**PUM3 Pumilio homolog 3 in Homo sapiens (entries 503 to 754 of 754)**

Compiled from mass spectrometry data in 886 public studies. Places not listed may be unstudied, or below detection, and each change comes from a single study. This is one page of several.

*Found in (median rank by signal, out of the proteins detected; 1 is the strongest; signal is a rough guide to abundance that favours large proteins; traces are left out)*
- coronary artery endothelial cells — rank 3000 of 4800 (1 study)
- bronchial epithelial cells (Homo sapiens with Severe acute respiratory syndrome-related coronavirus) — rank 3200 of 5400 (1 study)
- kidney organoids — rank 2900 of 4200 (1 study)
- bronchial epithelial cells (Homo sapiens with Severe acute respiratory syndrome coronavirus 2) — rank 3200 of 5400 (1 study)
- melanoma — rank 3800 of 7400 (2 studies, 3100 to 4600)
- memory T cells — rank 3300 of 5500 (1 study)
- dermal fibroblasts — rank 3400 of 5900 (5 studies, 1700 to 4600)
- EBC-1 cells — rank 3800 of 7100 (1 study)
- skin — rank 3300 of 5200 (1 study)
- articular chondrocytes — rank 3900 of 7200 (1 study)
- bile duct — rank 3100 of 4600 (1 study)
- microglia — rank 3900 of 7200 (1 study)
- MFM223 and MDA-MB-231 cells — rank 3800 of 6900 (1 study)
- differentiated neural progenitor cells — rank 3600 of 5900 (1 study)
- bone marrow mesenchymal stromal cells — rank 3500 of 5800 (1 study)
- EA.hy926 cells — rank 4100 of 7900 (2 studies, 3700 to 4600)
- lung microvascular endothelial cells — rank 3200 of 4600 (1 study)
- iPSC-derived retinal pigment epithelium — rank 4100 of 7600 (1 study)
- induced hepatocytes — rank 3600 of 5900 (1 study)
- retinal pigment epithelium — rank 4000 of 7100 (1 study)
- transplanted colon organoids — rank 3300 of 4700 (1 study)
- iPSC-derived dopaminergic neurons — rank 4500 of 8800 (1 study)
- pancreatic tumor — rank 4500 of 8200 (2 studies, 4200 to 4800)
- esophagus — rank 3800 of 5900 (2 studies, 3800 to 3900)
- telencephalic organoids — rank 3900 of 5900 (1 study)
- pancreas — rank 4000 of 6200 (1 study)
- synovial fibroblasts — rank 3900 of 6000 (1 study)
- jejunal enteroids — rank 4200 of 6700 (1 study)
- fibroblasts (Homo sapiens with Murine respirovirus) — rank 4400 of 7300 (1 study)
- cortical organoids — rank 4100 of 6100 (1 study)
- adrenal gland — rank 4400 of 6900 (2 studies, 3700 to 5100)
- jejunal enterocytes — rank 4200 of 6200 (1 study)
- cardiac organoids — rank 4400 of 6600 (1 study)
- kidney tubulointerstitium — rank 4600 of 6800 (1 study)
- prefrontal cortex — rank 5700 of 8500 (1 study)

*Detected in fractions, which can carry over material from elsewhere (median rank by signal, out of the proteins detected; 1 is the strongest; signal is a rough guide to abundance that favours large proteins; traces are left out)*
- naive pluripotent stem cells, chromatin — rank 240 of 5600 (1 study)
- RPE1 cells, chromatin — rank 230 of 4600 (1 study)
- Huh7 cells, nucleus — rank 250 of 4200 (1 study)
- U2OS cells, chromatin — rank 290 of 3600 (2 studies, 240 to 340)
- HL-60 cells, nucleus — rank 190 of 1300 (1 study)
- foreskin fibroblasts, nucleus — rank 360 of 4500 (1 study)
- HEK293T cells, microsomes — rank 490 of 6400 (1 study)
- KBM-7 cells, chromatin — rank 380 of 3200 (1 study)
- HCT116 cells, nucleus — rank 440 of 3500 (3 studies, 250 to 850)
- metastatic melanoma tissue, extracellular vesicles — rank 570 of 6000 (1 study)
- HEK293 cells, chromatin — rank 510 of 4500 (1 study)
- HCT116 cells, nucleoli — rank 240 of 970 (1 study)
- HEK293 cells, Sarkosyl-soluble fraction — rank 470 of 3300 (1 study)
- RPE1 cells, DNA-protein cross-links — rank 440 of 2200 (1 study)
- BV-173 cells, cell surface — rank 470 of 2500 (1 study)
- H1299 cells, nuclear inclusions — rank 620 of 3300 (1 study)
- fibroblasts, nucleus (Homo sapiens with Murine respirovirus) — rank 900 of 6600 (1 study)
- fibroblasts, nucleus — rank 930 of 6600 (1 study)
- MDA-MB-231 cells, nucleus — rank 850 of 4600 (1 study)
- IMR-90 cells, insoluble fraction — rank 1100 of 7300 (1 study)
- BEL-1 cells, cell surface — rank 660 of 2300 (1 study)
- HAP1 cells, nucleus — rank 700 of 2400 (1 study)
- PNT2 cells, membranes — rank 800 of 3000 (1 study)
- RS4;11 cells, cell surface — rank 780 of 2600 (1 study)
- NGP cells, plasma membrane — rank 1200 of 5500 (1 study)
- U2OS cells, nucleus — rank 890 of 3100 (1 study)
- AMO-1 cells, cell surface — rank 1000 of 3400 (1 study)
- iPSC-derived cardiac fibroblast matrix, decellularized extracellular matrix — rank 1300 of 5700 (1 study)
- SK-N-AS cells, plasma membrane — rank 1200 of 4400 (1 study)
- engineered vascular tissue, ECM-enriched extract (guanidine) — rank 1800 of 7800 (1 study)
- glioblastoma cells, mitochondria-associated membranes — rank 2200 of 7500 (1 study)

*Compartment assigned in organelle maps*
- nucleus — NCI-H1568 cells, NCI-H1975 cells, NCI-H2009 cells, Flp-In 293 cells, U2OS cells, liver, SGBS adipocytes, SGBS preadipocytes, THP-1 cells, iNeurons, CFBE41o- cells

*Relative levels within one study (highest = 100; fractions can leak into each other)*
- HCC1954 cells 100, BT-549 cells 67, HCC1569 cells 63, HCC70 cells 63, down to MCF7 cells 51
- HCC38 cells 100, SUM149PT cells 73, CAL-51 cells 72, BT-20 cells 63, down to T47D cells 42
- HCC2157 cells 100, HCC1599 cells 60, MDA-MB-231 cells 44, BT-549 cells 44, down to MDA-MB-453 cells 32
- hepatic stellate cells 100, liver sinusoidal endothelial cells 64, hepatocytes 13, Kupffer cells 12
- HEL92.1.7 cells 100, UT-7 cells 79, PLB-985 cells 58, NB4 cells 53, down to PL-21 cells 19
- A375 cells 100, G-361 cells 90, SH-4 cells 52, SK-MEL-3 cells 52, down to SK-MEL-1 cells 26
- KYSE-270 cells 100, SU.86.86 cells 68, COR-L24 cells 35, TT cells 29
- NUGC cells 100, MKN cells 55, HFE cells 46
- induced pluripotent stem cells 100, iPSC-derived endothelial cells 27, HUVEC 21
- CAL-33 cells 100, Jurkat cells 72, SK-N-AS cells 58, HEK293T cells 45
- HuH-6 cells 100, HepG2 cells 92, SNU-182 cells 88, HLF cells 69, down to HuH-1 cells 2
- BLM cells 100, SK-MEL-2 cells 99, Jurkat cells 92, SK-MEL-147 cells 79, down to NCI-H1975 cells 36
- SW1990 cells 100, Panc 10.05 cells 91, HPAC cells 82, MIA PaCa-2 cells 49, down to PANC-1 cells 24
- Huh-6 cells 100, HepG2 cells 92, SNU-182 cells 88, PH5CM-LTb1 cells 69, down to HuH-1 cells 2
- GIN28 cells 100, astrocytes 69, GIN8 cells 53, GIN31 cells 42
- NIH:OVCAR-3 cells 100, ES-2 cells 66, IGROV1 cells 49, A2780 cells 43, down to KURAMOCHI cells 29
- fractions of neural stem cells: nucleus 100, cytosol 31, whole 31
- fractions of HEK293T cells: microsomes 100, whole 37, REEP5-positive ER membrane vesicles 29

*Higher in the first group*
- human A375 melanoma cells; CR-1-31-B (10 nM, 36 h) vs DMSO: 1.6× (n=4)
- primary B cells isolated from human peripheral blood and cultured; EBV infection (2 days) vs uninfected: 1.9× (n=3)
- primary B cells isolated from human peripheral blood and cultured; EBV infection (4 days) vs uninfected: 1.7× (n=3)
- primary B cells isolated from human peripheral blood and cultured; EBV infection (7 days) vs uninfected: 1.5× (n=3)
- primary B cells isolated from human peripheral blood and cultured; EBV infection (14 days) vs uninfected: 1.4× (n=3)
- colon tissue from colorectal cancer patients; colorectal cancer tumor vs adjacent normal tissue: 2.3× (n=45)
- human HMC3 microglial cells; narciclasine (24 h) vs DMSO: 1.7× (n=3)
- polysomes isolated from human Huh7 cells; poliovirus (3 h) vs mock: 3.2× (n=3)
- polysomes isolated from human Huh7 cells; poliovirus (4 h) vs mock: 3.1× (n=3)
- human induced pluripotent stem cells 201B7 vs human dermal fibroblasts HDF1388 in culture; iPSC 201B7 vs parental dermal fibroblasts: 4.2× (n=3)
- human induced pluripotent stem cells differentiated into keratinocytes in culture; passage 0 vs day 17 of differentiation: 1.6× (n=5)
- iPSC-derived kidney organoids at day 25 of differentiation; hypoxia (1% O2, 48 h) then 5-day normoxic recovery vs normoxia at day 25: quantified only in d25 post-hypoxia (n=4)
- early-stage non-small cell lung cancer tumours; large cell neuroendocrine carcinoma vs adenocarcinoma: 1.3× (n=10)
- IL-2 expanded human MAIT cells isolated from blood and cultured; stimulation (anti-CD3/CD28, IL-12, IL-18, 18 h) vs IL-2 only: 1.7× (n=4)
- primary human myotubes differentiated in culture from skeletal muscle myoblasts in serum-free medium; day 10 vs day 1 of differentiation, with IGF1: 1.6× (n=4)
- human PANC-1 pancreatic cancer cells; PRLX-93936 (500 nM, 10 h) vs DMSO: 1.7× (n=3)
- laser-microdissected cells from formalin-fixed prostate tissue of a patient with signet ring cell carcinoma; signet ring carcinoma cells vs non-cancerous epithelial cells: 1.9× (n=3)
- human induced pluripotent stem cell-derived retinal pigment epithelium monolayers; 12 h after enzymatic dissociation vs undissociated monolayer: 1.4× (n=3)
- human induced pluripotent stem cell-derived retinal pigment epithelium monolayers; 48 h after enzymatic dissociation vs undissociated monolayer: 1.4× (n=3)
- chromatin fraction of human U2OS cells; H2O2 (60 min) vs untreated: 1.9× (n=4)
- human UM-Chor1 chordoma cells expressing Cas9; TBXT-inhibiting DARPin D4 vs control DARPin E3_5, both with non-targeting sgRNA: 1.5× (n=3)

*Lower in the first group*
- human A549 cells; PR8 wild-type influenza A virus infection vs mock: 1.5× (n=6)
- human A549 cells; PR8 virus with NS1 F103/M106 infection vs mock: 1.5× (n=6)
- chromatin fraction of human BLaER1 cells; 24 h after induction vs uninduced, both DMSO vehicle: 1.8× (n=3)
- human cerebral organoids derived from stem cells; day 25 vs day 0 of differentiation: 1.5× (n=4)
- human cerebral organoids derived from stem cells; day 43 vs day 0 of differentiation: 2.6× (n=4)
- human cerebral organoids derived from stem cells; day 70 vs day 0 of differentiation: 3× (n=4)
- human cerebral organoids derived from stem cells; day 120 vs day 0 of differentiation: 3× (n=4)
- 10-week cortical organoids differentiated from human induced pluripotent stem cells vs human induced pluripotent stem cells (UCLiOO017-A-1 line); cortical organoids (IDMA medium) vs undifferentiated iPSCs: 6.7× (n=3)
- 10-week cortical organoids differentiated from human induced pluripotent stem cells vs human induced pluripotent stem cells (UCLiOO017-A-1 line); cortical organoids (BrainPhys medium) vs undifferentiated iPSCs: 10× (n=3)
- cultured human cells; STM METTL3 inhibitor vs DMSO: 1.6× (n=4)
- human neural stem cells differentiated in culture for 14 days vs human neural stem cells in culture; 14 days of differentiation (PBS) vs undifferentiated: 2.1× (n=3)
- human neocortex-derived neuroepithelial stem cell cultures; 30 days of differentiation vs undifferentiated stem cells: 3.9× (n=3)
- human neocortex-derived neuroepithelial stem cell cultures; 60 days of differentiation vs undifferentiated stem cells: 4.2× (n=3)
- human neocortex-derived neuroepithelial stem cell cultures; 90 days of differentiation vs undifferentiated stem cells: 5.9× (n=3)
- human neocortex-derived neuroepithelial stem cell cultures; 120 days of differentiation vs undifferentiated stem cells: 2.4× (n=2)
- human DU145 prostate cancer cells; menadione vs untreated: 1.6× (n=4)
- embryoid bodies differentiated from human HS980 embryonic stem cells vs human HS980 embryonic stem cells; embryoid body differentiation vs undifferentiated stem cells: 1.4× (n=3)
- human gingival fibroblasts cultured in vitro; HSV-1 infection 36 h vs 0 h: 1.5× (n=3)
- human HCC827 lung adenocarcinoma cells; gefitinib-resistant HCC827/GR vs parental HCC827: 1.6× (n=3)
- human HCT116 colorectal cancer cells; CSC-enriched spheroids in serum-free 3D culture vs adherent parental cells in serum-containing medium: 1.7× (n=3)
- urea-soluble insoluble fraction of human HEK293 cells transfected with huntingtin exon 1 constructs; Httex1 72Q-GFP vs GFP alone: 1.9× (n=3)
- human HEK293T cells; chronic heat stress 39 °C for 4 days vs 37 °C, Hsp90α knockout: 2.1× (n=3)
- human HEK293T cells; chronic heat stress 39 °C for 4 days vs 37 °C, Hsp90β knockout: 2× (n=3)
- human induced pluripotent stem cells undergoing hepatogenic differentiation; day 12 of hepatogenic differentiation vs day 0 undifferentiated: 5.2× (n=4)
- human HL-60 clone 15 cells; sodium butyrate (0.5 mM, 5 days) vs undifferentiated: 1.6× (n=4)
- human HL-60 clone 15 cells; sodium butyrate plus IL-5 (5 days) vs undifferentiated: 1.6× (n=4)
- human hTERT RPE-1 retinal pigment epithelial cells; ionizing radiation-induced senescence vs proliferating cells: 2.3× (n=4)
- human imBMEP-A immortalized bone marrow erythroid progenitor cells; day 7 vs day 0 of differentiation: 7.2× (n=8)
- induced hepatocytes differentiated from human iPSCs in culture vs human induced pluripotent stem cells; induced hepatocytes vs iPSCs, both control: 2.1× (n=5)
- human hiPSC-derived Ngn2-induced neurons vs human hiPSCs; Ngn2-induced neurons (18 days) vs hiPSCs: 3.3× (n=2)
- H9 human embryonic stem cells differentiating into induced neurons by NGN2 induction; day 2 vs day 0 of neuronal differentiation: 2× (n=2)
- H9 human embryonic stem cells differentiating into induced neurons by NGN2 induction; day 4 vs day 0 of neuronal differentiation: 2× (n=2)
- H9 human embryonic stem cells differentiating into induced neurons by NGN2 induction; day 6 vs day 0 of neuronal differentiation: 2.5× (n=2)
- H9 human embryonic stem cells differentiating into induced neurons by NGN2 induction; day 8 vs day 0 of neuronal differentiation: 3.1× (n=2); this study has 2 more such comparisons
- human iPSC-derived NGN2-induced glial-free excitatory neurons (igNeurons) differentiated from iPSCs; 9 days of differentiation vs undifferentiated iPSCs: 2.8× (n=3)
- human iPSC-derived cells carrying doxycycline-inducible NGN2, cultured feeder-free; day 7 of neuronal induction vs undifferentiated iPSCs: 2.6× (n=3)
- human iPSC-derived cells carrying doxycycline-inducible NGN2, cultured feeder-free; day 14 of neuronal induction vs undifferentiated iPSCs: 2.6× (n=3)
- human iPSC-derived cardiomyocytes; day 60 vs day 5 of maturation, wild type: 5.4× (n=3)
- human iPSC-derived endothelial cells vs human induced pluripotent stem cells; iPSC-derived endothelial cells (day 21) vs undifferentiated iPSCs: 2.9× (n=3)
- human induced pluripotent stem cells differentiated into keratinocytes in culture; day 17 of differentiation vs day 0: 3.5× (n=5)
- human KOLF2.1J iPSCs differentiated into neurons in culture; day 7 of neuronal differentiation vs undifferentiated iPSCs: 2.6× (n=5)
- human KOLF2.1J iPSCs differentiated into neurons in culture; day 10 of neuronal differentiation vs undifferentiated iPSCs: 4.9× (n=5)
- human KOLF2.1J iPSCs differentiated into neurons in culture; day 14 of neuronal differentiation vs undifferentiated iPSCs: 5.7× (n=5)
- human KOLF2.1J iPSCs differentiated into neurons in culture; day 21 of neuronal differentiation vs undifferentiated iPSCs: 7.1× (n=5)
- human KOLF2.1J iPSCs differentiated into neurons in culture; day 28 of neuronal differentiation vs undifferentiated iPSCs: 5× (n=5)
- human Ff-I01 iPSCs differentiated into hepatocyte-like cells in 2D culture; day 13 of differentiation vs day 0 iPSCs: 1.4× (n=3)
- human Ff-I01 iPSCs differentiated into hepatocyte-like cells in 2D culture; day 17 of differentiation vs day 0 iPSCs: 1.6× (n=2)
- human Ff-I01 iPSCs differentiated into hepatocyte-like cells in 2D culture; day 21 of differentiation vs day 0 iPSCs: 1.8× (n=3)
- NP-40-soluble proteins of human K562 cells; heat shock (0 h recovery) vs mock shock: 2× (n=3)
- NP-40-soluble proteins of human K562 cells; heat shock (1 h recovery) vs mock shock: 1.8× (n=3)
- NP-40-soluble proteins of human K562 cells; heat shock (2 h recovery) vs mock shock: 1.8× (n=3)
- NP-40-soluble proteins of human K562 cells; heat shock (3 h recovery) vs mock shock: 2.6× (n=3)
- human K562 chronic myeloid leukemia cells and their imatinib-resistant derivative ImR; imatinib vs untreated in K562: 1.3× (n=4)
- human LUHMES cells differentiated towards neurons in culture; day 15 of differentiation vs day 0, wild type: 4.2× (n=3)
- human MCF-7 breast cancer cells FACS-sorted from 3D spheroids; co-culture with neural progenitor cells vs spheroids alone: 1.4× (n=4)
- human MDA-MB-231 breast cancer cells; palbociclib (7 days) vs DMSO, in serum-containing medium: 2.3× (n=2)
- human MDA-MB-231 breast cancer cells; palbociclib (7 days) vs DMSO, serum-free medium for the last 24 h: 1.7× (n=3)
- human MDA-MB-231 breast cancer cells; Melbourne Medium vs conventional DMEM, both in 2D culture: 1.8× (n=4)
- human MDA-MB-231 breast cancer cells; actinomycin D (18 h) vs untreated: 2.9× (n=5)
- human MDA-MB-231 breast cancer cells; BMH-21 (18 h) vs untreated: 2.4× (n=5)
- human MDA-MB-231 breast cancer cells vs human MCF-10A breast epithelial cells; MDA-MB-231 triple-negative breast cancer cells vs non-tumorigenic MCF-10A cells: 1.8× (n=9)
- human MIA PaCa-2 pancreatic cancer cells; hydroxychloroquine vs water control: 2.1× (n=3)
- 3D neural stem cell spheroids derived from human SBAD2 iPSCs by neural induction vs human SBAD2 induced pluripotent stem cells; day 21 neural stem cells vs day 0 iPSCs: quantified only in hiPSC D0 (n=5)
- human PaTu-8902 pancreatic cancer cells; 5 uM brequinar (24 h) vs DMSO: 2.2× (n=3)
- human PaTu-8902 pancreatic cancer cells; 500 nM brequinar (7 days) vs DMSO: 2.1× (n=3)
- human PaTu-8902 pancreatic cancer cells; 5 uM brequinar (7 days) vs DMSO: 3.5× (n=3)
- human PaTu-8988T pancreatic cancer cells; 5 uM brequinar (24 h) vs DMSO: 2.1× (n=3)
- human PC3 prostate cancer cells vs human RWPE-1 benign prostate epithelial cells; PC3 prostate cancer cells vs benign RWPE-1 cells, both in MEM: 1.9× (n=3)
- human ReNcell neural stem cells differentiated into neurons; day 3 vs day 0 of neuronal induction, 2D culture: 1.9× (n=2)
- human ReNcell neural stem cells differentiated into neurons; day 8 vs day 0 of neuronal induction, 2D culture: 2.7× (n=2)
- human ReNcell neural stem cells differentiated into neurons; day 18 vs day 0 of neuronal induction, 2D culture: 2.3× (n=2)
- human ReNcell neural stem cells differentiated into neurons; day 3 vs day 0 of neuronal induction, 3D culture: 1.9× (n=2); this study has 2 more such comparisons
- human RPE1 cells arrested in G1 with palbociclib; palbociclib alone (enlarged) vs palbociclib plus Torin1 for 6 days: 1.3× (n=3)
- in vitro differentiated human SGBS adipocytes; 10 µM TBBPS vs DMSO (4 days): 1.7× (n=4)
- human SH-SY5Y neuroblastoma cells; differentiated vs undifferentiated, wild type: 2.1× (n=3)
- human SH-SY5Y neuroblastoma cells; retinoic acid then retinoic acid plus TPA in 3% FBS for 6 days vs undifferentiated: 1.9× (n=3)
- human pluripotent stem cells differentiating into cerebral organoids; 8 days vs 0 min of differentiation: 1.4× (n=4)
- human SW620 colorectal cancer cells; oxaliplatin vs untreated, both with scramble siRNA: quantified only in siScramble (n=3)
- human SW620 colorectal cancer cells; oxaliplatin vs untreated, both with OGT knockdown: quantified only in siOGT (n=3)
- PMA-differentiated human THP-1 macrophages vs human THP-1 cells; PMA-differentiated M0 macrophages vs undifferentiated THP-1 monocytes: 2.3× (n=3)
- human naive pluripotent stem cells differentiated in 2D culture toward trophectoderm; 2% DMSO vs N2B27 medium without DMSO: 1.6×
- human U1 promonocytic cells latently infected with HIV-1; DON vs untreated: 1.5× (n=3)
- human U1 promonocytic cells latently infected with HIV-1; DON plus prostratin vs untreated: 1.5× (n=3)
- human VCaP prostate cancer cells after 2 days in hormone-deprived medium; 1 nM R1881 for 28 h vs DMSO: 1.5× (n=3)

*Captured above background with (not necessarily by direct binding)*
- anti-p62 immunoprecipitates from human A549 cells vs IgG control immunoprecipitates from human A549 cells; p62 pull-down vs IgG control, untreated cells: 3.8× (n=4)
- co-immunoprecipitations from human A549-ACE2 cells; anti-SND1 pull-down vs IgG, uninfected cells: 2.2× (n=2)
- streptavidin pull-downs of biotinylated proteins from fixed human cultured cells; 45S rRNA FISH+ labeling vs control: 9.9× (n=3)
- streptavidin pull-downs from human cultured cells expressing BirA*-Flag fusions; PHB2-BirA*-Flag pull-down vs BirA*-Flag alone: 4.6× (n=3)
- engineered vascular tissues (fibrin-based 3D hydrogels) from primary human aortic smooth muscle cells, deglycosylated; guanidine-extracted ECM-enriched fraction vs tissue lysis buffer soluble fraction: 5.4× (n=7)
- tagged-bait pull-downs from human Flp-In T-REx 293 cells; ADAR1 p110 wild-type bait vs GFP control bait, no interferon: quantified only in p110 WT untreated (n=3)
- tagged-bait pull-downs from human Flp-In T-REx 293 cells; ADAR1 p150 wild-type bait vs GFP control bait, no interferon: quantified only in p150 WT untreated (n=2)
- tagged-bait pull-downs from human Flp-In T-REx 293 cells; ADAR1 p110 wild-type bait vs GFP control bait, interferon treated: quantified only in p110 WT IFN (n=3)
- tagged-bait pull-downs from human Flp-In T-REx 293 cells; ADAR1 p150 wild-type bait vs GFP control bait, interferon treated: quantified only in p150 WT IFN (n=3)
- anti-HA pull-downs from formaldehyde-crosslinked human HAP1 cells; SRBD1-HA pull-down vs parental cells without HA tag: 2.6× (n=4)
- anti-GFP pull-downs from human HCT116 cells; UTP4-GFP pull-down vs control: 8.5× (n=3)
- anti-GFP pull-downs from human HCT116 cells; PES1-GFP pull-down vs untagged control: 6.8× (n=5)
- GFP-trap pull-downs from human HCT116 cells; GTPBP4-GFP pull-down vs untagged control: 9.8× (n=3)
- pull-downs with recombinant K57A-Rlig1 from lysates of human HEK293 Rlig1-knockout cells vs pull-downs with beads alone from lysates of human HEK293 Rlig1-knockout cells; K57A-Rlig1 pull-down vs bead control, unstressed cells: quantified only in K57A-Rlig1 (n=3)
- endogenous immunopurifications from human HEK293A cells; YAP1 antibody IP in parental cells vs YAP1 antibody IP in YAP1 knockout cells: 5.2× (n=3)
- streptavidin pull-downs of biotinylated proteins from human HEK293 Flp-In cells expressing TurboID-RNF10 vs streptavidin pull-downs of biotinylated proteins from human HEK293 Flp-In cells expressing TurboID-eGFP; TurboID-RNF10 (24 h) pull-down vs TurboID-eGFP (6 h induction) pull-down: 2.8× (n=3)
- human HEK293T cells, nucleus proximity-labeling samples; BmTyr with Cu labeling vs untransfected: quantified only in BmTyr Cu (n=3)
- human 293T cells; organic solvent extraction followed by Ti4+-IMAC capture vs total cell lysate: 27× (n=3)
- human 293T cells; organic solvent extraction of cross-linked nucleic acid-protein complexes vs total cell lysate: 5.2× (n=3)
- Strep pull-downs from human HEK293T cells; Strep-Nsp8 (with Nsp7) pull-down vs mock-transfected control pull-down: quantified only in Strep-Nsp8 with Nsp7 (n=3)
- pull-downs of SFB-tagged proteins from human HEK293T cells; SFB-FAM134B pull-down vs SFB-empty pull-down, both with non-targeting siRNA: 3.5× (n=3)
- anti-FLAG pull-downs from human HEK293T cells transfected with N-terminal Strep-Flag-tagged constructs; CEP70 CC1-2 fragment pull-down vs RAF1 control pull-down: 140× (n=6)
- 2'O-Me RNA antisense affinity purifications from human umbilical vein endothelial cells (HUVEC) lysates; cZNF292 circRNA probe pull-down vs control probe pull-down: 2× (n=8)
- anti-MPO immunoprecipitates from nuclei of human umbilical vein endothelial cells (HUVEC); anti-MPO pull-down after 1 ug/ml MPO for 8 h vs anti-MPO pull-down from untreated cells: quantified only in MPO 8 h (n=3)
- His6-tagged bait pull-downs on m-IMAC columns from human MCF-7 cell lysate; His6-Max pull-down vs His6-GFP control pull-down: 4× (n=3, technical repeats)
- human Group 3 medulloblastoma cells; NDP52 IP vs control IP, both irradiated: 3.1× (n=3)
- anti-FLAG pull-downs from human RCC4 cells; Flag-VHL pull-down vs control pull-down: 2.1× (n=3)
- pull-downs from nuclear and chromatin lysates of human THP-1 cells; CDK11 pull-down vs rabbit IgG, DMSO-treated cells: quantified only in CDK11 DMSO (n=3)
- pull-downs from nuclear and chromatin lysates of human THP-1 cells; CDK11 pull-down vs rabbit IgG, OTS964-treated cells: quantified only in CDK11 OTS964 (n=3)
- GFP-Trap pull-downs from human U2OS cells with doxycycline-inducible GFP-FAM111 constructs; GFP-FAM111A wild type with doxycycline vs no doxycycline: quantified only in FAM111A WT (n=3)
- anti-ARID1A co-immunoprecipitations from human UROtsa urothelial cells; ARID1A antibody pull-down vs IgG control: quantified only in ARID1A IP (n=3)

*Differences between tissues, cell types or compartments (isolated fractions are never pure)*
- Homo sapiens; embryonal carcinoma cells vs foreskin fibroblasts: 2.2× higher (n=3)
- Homo sapiens CD4+ T cells; nucleus vs cytosol, resting cells: 10× higher (n=3)
- Homo sapiens cultured cells; nucleus vs cytoplasm in mock-infected cells: 210× higher (n=4)
- laser-microdissected epithelial cells from human fallopian tube lesions and high-grade serous carcinoma; FOXJ1-positive vs FOXJ1-negative epithelium: 1.5× lower (n=25)
- Homo sapiens; foreskin fibroblasts vs H9 embryonic stem cells: 1.4× lower (n=3)
- Homo sapiens; foreskin fibroblasts vs HS980 embryonic stem cells: 1.6× lower (n=3)
- Homo sapiens foreskin fibroblasts; nuclear vs cytoplasmic fraction, mock-infected: 19× higher (n=3)
- Homo sapiens; HCT116 vs HCT15 cells, both with BSA vehicle: 1.5× higher (n=6)
- Homo sapiens HEK293F cells; nuclear fraction vs cytoplasmic fraction: quantified only in nucleus input (n=4)
- human HEK293T cells expressing cleavable epitope-tagged REEP5; microsomes vs cell lysate: 2.4× higher (n=3)
- human HEK293T cells expressing cleavable epitope-tagged SEC61b; microsomes vs cell lysate: 2.2× higher (n=3)
- Homo sapiens; hepatic stellate cells vs hepatocytes: 8× higher (n=3)
- Homo sapiens; HUVECs vs iPSCs: 3.7× lower (n=3)
- Homo sapiens; KURAMOCHI vs NIHOVCAR3 cells: 3.5× lower (n=6)
- Homo sapiens; liver sinusoidal endothelial cells vs hepatocytes: 4.8× higher (n=3)
- extracellular vesicles from human MDA-MB-231 breast cancer cells; MoVes vs small EVs: 3.3× lower (n=3)
- human neural stem cells; nucleus vs whole cell input: 3.2× higher (n=4)
- human neural stem cells; nucleus vs cytosol: 3.2× higher (n=4)
- Homo sapiens; SCC-25 cells vs HSC-6 cells: 1.7× lower (n=3)

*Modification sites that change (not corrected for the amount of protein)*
- K12 acetylation (Q15397): human HAP1 cells; HDAC3 knockout with catalytically inactive HDAC3 vs wild type: 1.9× higher (n=3)
- K12 acetylation (Q15397): human JJN3 multiple myeloma cells; KANSL2 knockout vs wild type: 1.4× higher (n=4)
- K129 acetylation (Q15397): human HAP1 cells; HDAC3 knockout with catalytically inactive HDAC3 vs wild type: 1.5× higher (n=3)
- K157 acetylation (Q15397): human HAP1 cells; HDAC3 knockout with catalytically inactive HDAC3 vs wild type: 1.4× higher (n=3)
- K221 acetylation (Q15397): human HAP1 cells; MS-275 (3 µM, 24 h) vs untreated: 1.5× higher (n=3)
- K221 acetylation (Q15397): human HAP1 cells; HDAC3 knockout with catalytically inactive HDAC3 vs wild type: 1.7× higher (n=3)
- K385 acetylation (Q15397): human HAP1 cells; HDAC3 knockout with catalytically inactive HDAC3 vs wild type: 1.8× higher (n=3)
- K388 acetylation (Q15397): human HAP1 cells; MS-275 (3 µM, 24 h) vs untreated: 1.4× higher (n=3)
- K588 acetylation (Q15397): human HAP1 cells; HDAC3 knockout with catalytically inactive HDAC3 vs wild type: 1.4× higher (n=3)
- K87 acetylation (Q15397): human HAP1 cells; MS-275 (3 µM, 24 h) vs untreated: 1.6× higher (n=3)
- K87 acetylation (Q15397): human HAP1 cells; HDAC3 knockout with catalytically inactive HDAC3 vs wild type: 1.3× higher (n=3)
- S27 phosphorylation (Q15397): human PANC-1 pancreatic carcinoma cells; vvDD-IL2 vaccinia virus infection vs mock: 1.7× higher (n=4)